Cavia porcellus AP2A2 – AP-2 complex subunit alpha

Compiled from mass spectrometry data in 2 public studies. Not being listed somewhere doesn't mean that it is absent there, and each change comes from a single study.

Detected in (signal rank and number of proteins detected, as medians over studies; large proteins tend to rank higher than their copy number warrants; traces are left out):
choroid: rank 250 of 6700 (1 study)
retina: rank 260 of 6600 (1 study)
sclera: rank 300 of 6100 (1 study)
cochlea: rank 290 of 1300 (1 study)